A0ABI7ZPU9, NADP-dependent oxidoreductase domain-containing protein in Felis catus

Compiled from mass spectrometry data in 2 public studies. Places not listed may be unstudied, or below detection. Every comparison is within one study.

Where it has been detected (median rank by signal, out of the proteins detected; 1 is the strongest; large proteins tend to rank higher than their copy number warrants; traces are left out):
• renal cortex — rank 260 of 2600 (1 study)
• renal medulla — rank 270 of 2400 (1 study)
• brain — rank 710 of 1300 (1 study)